# Mus musculus Acaa1b (3-ketoacyl-CoA thiolase B, peroxisomal)

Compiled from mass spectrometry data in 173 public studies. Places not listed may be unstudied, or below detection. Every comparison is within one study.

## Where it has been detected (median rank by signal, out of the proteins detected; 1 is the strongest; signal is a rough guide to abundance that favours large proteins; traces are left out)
* hepatocytes  no. 71 of 3300 (5 studies, 47 to 860)
* liver-recruited macrophages  no. 220 of 4600 (1 study)
* liver  no. 220 of 4200 (90 studies, middle half 97 to 410)
* kidney cortex  no. 380 of 1700 (1 study)
* glomerulus  no. 610 of 4100 (4 studies, 460 to 1700)
* kidney  no. 650 of 4600 (25 studies, middle half 320 to 1200)
* gonadal white adipocytes  no. 900 of 7600 (1 study)
* thymus  no. 1100 of 8000 (1 study)
* visceral adipose tissue  no. 1000 of 6300 (2 studies, 690 to 1400)
* kidney glomerulus  no. 1300 of 8800 (1 study)
* cone photoreceptors  no. 510 of 1100 (1 study)
* subcutaneous adipose tissue  no. 1200 of 6200 (2 studies, 910 to 1600)
* brown adipose tissue  no. 1200 of 5400 (4 studies, 730 to 2700)
* Th17 cells  no. 940 of 3100 (1 study)
* granulosa cells  no. 1000 of 3200 (1 study)
* epididymal white adipose tissue  no. 1400 of 5500 (2 studies, 640 to 2100)
* kidney (Mus musculus with Mouse kidney parvovirus)  no. 840 of 2100 (1 study)
* Renca cells  no. 590 of 920 (1 study)
* gonadal adipose tissue  no. 1600 of 6400 (1 study)
* T cells  no. 880 of 1600 (1 study)
* kidney tubules  no. 1700 of 6100 (2 studies, 1700 to 1800)
* oocytes  no. 1300 of 3600 (2 studies, 660 to 2000)
* full-grown oocytes  no. 1500 of 3800 (2 studies, 1100 to 1900)
* alveolar macrophages  no. 1500 of 4000 (1 study)
* mini-oocytes  no. 2000 of 6000 (1 study)
* lacrimal gland  no. 1000 of 1500 (1 study)
* late 2-cell embryo  no. 2000 of 5200 (2 studies, 1900 to 2100)
* MII oocytes  no. 2000 of 5200 (2 studies, 1800 to 2300)
* tendon  no. 1300 of 2300 (1 study)
* liver sinusoidal endothelial cells  no. 2400 of 6500 (1 study)
* late 1-cell embryo  no. 2100 of 5200 (2 studies, 2100 to 2200)
* intestinal epithelial cells  no. 2800 of 7300 (1 study)
* testis  no. 3100 of 8900 (2 studies, 550 to 5600)
* colon (Mus musculus with Citrobacter rodentium)  no. 2400 of 4700 (1 study)
* spermatocytes  no. 3500 of 7000 (1 study)
* spermatogonia  no. 3600 of 7300 (1 study)
* cortical GFP-negative cells  no. 3000 of 4700 (1 study)
* subcutaneous white adipose tissue  no. 3700 of 6100 (1 study)
* intestine  no. 4300 of 8000 (1 study)
* proximal colon  no. 4100 of 5900 (1 study)

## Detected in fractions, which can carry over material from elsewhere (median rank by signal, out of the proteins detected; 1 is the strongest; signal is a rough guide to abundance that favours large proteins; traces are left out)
* liver, mitochondria  no. 28 of 1600 (9 studies, middle half 19 to 70)
* liver, membranes  no. 41 of 3500 (1 study)
* liver, extracellular matrix  no. 38 of 2800 (1 study)
* liver, cytoplasm  no. 72 of 6600 (1 study)
* primary hepatocytes, insoluble fraction  no. 47 of 2200 (1 study)
* liver, nuclear extract  no. 88 of 6500 (1 study)
* kidney, extracted fraction  no. 110 of 2300 (1 study)
* liver, post-nuclear supernatant  no. 300 of 3800 (1 study)
* intestinal organoids, mitochondria  no. 300 of 2700 (1 study)
* urinary bladder, integral membranes  no. 290 of 1800 (1 study)
* kidney, nuclear extract  no. 730 of 7200 (1 study)
* liver, extracellular vesicles  no. 320 of 1400 (1 study)
* kidney, mitochondria  no. 420 of 1600 (1 study)
* kidney, integral membranes  no. 500 of 1700 (1 study)
* lung, integral membranes  no. 590 of 2200 (1 study)
* intestine, integral membranes  no. 580 of 1900 (1 study)

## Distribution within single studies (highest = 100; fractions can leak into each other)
* liver 100, kidney 84, brain 8
* kidney 100
* late 2-cell embryo 100, late 1-cell embryo 83, MII oocytes 72, 4-cell embryo 61, down to blastocyst 22
* liver 100, kidney 35, brain 9
* liver 100, kidney 100, gonadal adipose tissue 96, subcutaneous white adipose tissue 27

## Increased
* c-Rel knockout vs wild type, untreated — conditioned medium (secretome) of cultured c-Rel knockout mouse hepatocytes vs conditioned medium (secretome) of cultured wild-type mouse hepatocytes — 1.8-fold (n=4)
* high-fat diet-induced obesity vs chow-fed control — inguinal white adipose tissue of adult male C57BL/6J mice — 1.8-fold (n=5)
* differentiated enterocyte-like state (Wnt inhibition with IWP-2) vs crypt-like state (Wnt stimulation with CHIR99021) — mini-gut organoids grown from mouse Lgr5+ intestinal stem cells in Matrigel — 32-fold (n=3)
* differentiated (Wnt inhibition, IWP-2) vs crypt-like (Wnt stimulation, CHIR99021) — mini-gut organoids grown in Matrigel from mouse Lgr5+ intestinal stem cells — 32-fold (n=3)
* AEP knockout vs wild type — kidney lysosomal fractions of mice — 2.4-fold (n=3)
* 4 weeks vs 1 week of age — kidney of C57BL/6J mice — 2.5-fold (n=10)
* Slc33a1 knockout with empty vector vs Slc33a1 cDNA add-back — Slc33a1 knockout KPK mouse lung cancer cells — 1.4-fold (n=3)
* Coasy ASO vs control ASO, both on CDAHFD — liver of mice — 3.1-fold (n=6)
* NPLC0393 vs no NPLC0393, both with CCl4 — liver of male C57BL/6 mice — 1.4-fold (n=3)
* IMT vs vehicle, both on a chow diet — liver tissue of adult male C57BL/6N mice on a chow diet — 2.3-fold (n=3)
* high-fat diet vs chow diet, both vehicle-treated — liver tissue of adult male C57BL/6N mice on a high-fat diet vs liver tissue of adult male C57BL/6N mice on a chow diet — 2-fold (n=3)
* IMT vs vehicle, both on a chow diet — ultrapure mitochondria isolated from liver of adult male C57BL/6N mice on a chow diet — 2.2-fold (n=3)
* IMT vs vehicle, both on a high-fat diet — ultrapure mitochondria isolated from liver of adult male C57BL/6N mice on a high-fat diet — 1.9-fold (n=3)
* hepatocyte GR knockout vs GFP control, unfed at zeitgeber time 12 — liver of adult Nr3c1 fl/fl mice — 2.5-fold (n=6)
* hepatocyte GR knockout vs GFP control, fed at zeitgeber time 18 — liver of adult Nr3c1 fl/fl mice — 2-fold (n=6)
* 4 weeks vs 1 week of age — liver of C57BL/6J mice — 1.7-fold (n=10)
* advanced NASH (fibrotic) vs normal — liver of mice — 1.7-fold (n=8)
* Western diet with sugar water vs low-fat control diet — liver of adult male B6129SF1/J mice — 13-fold (n=10)
* lanifibranor (30 mg/kg, 21 days) vs vehicle — liver of female Lal-/- (lysosomal acid lipase-deficient) mice — 16-fold (n=4)
* high-fat diet vs regular chow diet, 6 months — liver of Ldlr-deficient mice — 2.7-fold (n=6)
* fast food-mimicking diet vs low-fat diet, both at 22 °C for 24 weeks — liver of adult male mice — 2.2-fold (n=6)
* high-fat diet vs low-fat diet — liver of mice — 1.6-fold (n=5)
* high-fat diet vs normal chow diet — liver of mice — 2.1-fold (n=8)
* postnatal day 10 vs day 5 — oocytes isolated from mouse ovaries — 1.9-fold (n=6)
* dietary restriction vs ad libitum feeding — small intestinal crypts of young mice — 3.7-fold (n=4)

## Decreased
* Lactobacillus reuteri lysate vs untreated, day 8 of differentiation — 3T3-L1 adipocytes differentiated in culture — 2.2-fold (n=4)
* blastocyst vs full-grown oocyte — blastocysts from C57BL/6J female x PWK/PhJ male mice, cultured in vitro from 8-cell embryos vs full-grown oocytes of C57BL/6J female mice — quantified only in Full-grown oocyte (n=2)
* unilateral ureteral obstruction vs sham operation — kidney of adult mice — 5.7-fold (n=5)
* potassium-deficient diet vs normal diet — kidney of wild-type mice — 1.6-fold (n=3)
* DEN-induced tumor vs saline-treated liver — mitochondria isolated from liver of adult C3H/HeJ mice — 2.8-fold (n=8)
* Apc/Smad4 intestinal cancer cachexia vs wild-type littermates, females — liver of C57BL/6N-background mice — 2.5-fold (n=2)
* Apc/Smad4 intestinal cancer cachexia vs wild-type littermates, males — liver of C57BL/6N-background mice — 3.3-fold (n=2)
* SEKI melanoma xenograft cachexia vs tumour-free controls, females — liver of BALB/c nude mice — 3-fold (n=2)
* SEKI melanoma xenograft cachexia vs tumour-free controls, males — liver of BALB/c nude mice — 1.7-fold (n=2)
* CDAHFD vs regular chow — liver of mice — 1.6-fold (n=6)
* CCl4 vs olive oil control — liver of male C57BL/6 mice — 1.3-fold (n=3)
* MYC-driven hepatocellular carcinoma (MYC on) vs normal liver (MYC off) — liver of LAP-tTA/tetO-MYC mice — 31-fold (n=9)
* NRF1 knockout vs control — liver of adult C57BL/6 mice — 1.7-fold (n=12)
* HPRT1 DsiRNA lipid nanoparticles vs no lipid nanoparticles, wild type — liver of mice — 2.4-fold (n=3)
* hepatocyte Tsc1 knockout vs wild type — livers of adult female mice after 24 h fasting — 1.3-fold (n=4)
* hepatocyte Tsc1 knockout with RagA GTP vs wild type — livers of adult female mice after 24 h fasting — 1.5-fold (n=4)
* Suox knockout vs wild type — liver of mice — 2.8-fold (n=5)
* liver-specific Lonp1 knockout vs wild type — liver of mice — 3.3-fold (n=3)
* arachidonic acid-rich ARASCO oil diet vs standard HFFC diet, in Faah S268D knock-in mice — liver of adult mice fed a high-fat, high-fructose, high-cholesterol (HFFC) diet — 2.4-fold (n=7)
* C26 tumour-bearing cachexia vs PBS control, both vehicle-treated — liver of adult male CD2F1 mice — 6.4-fold (n=4)
* treadmill exercise training vs sedentary, both on a high-fat diet — liver of mice — 1.6-fold (n=8)
* 4F mini-oocytes (day 21) vs in vivo fully grown oocytes — oocyte-like cells (mini-oocytes) induced in culture from mouse embryonic stem cells vs fully grown oocytes collected from ovaries of mice — 2.8-fold (n=3)
* 8F mini-oocytes (day 21) vs in vivo fully grown oocytes — oocyte-like cells (mini-oocytes) induced in culture from mouse embryonic stem cells vs fully grown oocytes collected from ovaries of mice — 2.6-fold (n=3)
* postnatal day 15 vs day 10 — oocytes isolated from mouse ovaries — 4.3-fold (n=6)
* imiquimod with vehicle gel vs vehicle gel only — back skin of adult mice — 1.7-fold (n=6)
* early pachytene vs zygotene spermatocytes — sorted male germ cells from mouse testis — 1.6-fold (n=3)
* early diplotene vs late pachytene spermatocytes — sorted male germ cells from mouse testis — 2.5-fold (n=3)

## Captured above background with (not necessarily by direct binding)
* anti-p62/SQSTM1 immunoprecipitation in PiZ mice vs in PiZ mice lacking p62/SQSTM1 — anti-p62/SQSTM1 immunoprecipitates from livers of male C57BL/6J mice — quantified only in p62 IP PiZ (n=4)

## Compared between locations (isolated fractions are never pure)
* kidney vs liver — Mus musculus mitochondria — 9.9-fold lower (n=5)
* kidney vs brain — Mus musculus — 10-fold higher (n=2)
* kidney vs brain — Mus musculus — 3.8-fold higher (n=2)
* kidney vs liver, ZT4 — Mus musculus nuclear extract — 9-fold lower (n=3)
* kidney vs liver, ZT7 — Mus musculus nuclear extract — 2.1-fold lower (n=3)
* kidney vs liver, ZT10 — Mus musculus nuclear extract — 5.1-fold lower (n=3)
* liver vs heart — Mus musculus mitochondria — 980-fold higher (n=5)
* lobule layer 8 vs lobule layer 1 — hepatocytes sorted by CD73 and E-cadherin from mouse liver — 3.5-fold lower (n=5)
* liver vs brain — Mus musculus — 13-fold higher (n=2)
* pericentric heterochromatin vs whole nuclei, liver — Mus musculus liver — 42-fold lower (n=3)
* liver vs brain — Mus musculus — 11-fold higher (n=2)
* lung vs liver, ZT10 — Mus musculus nuclear extract — quantified only in Liver ZT10 (n=3)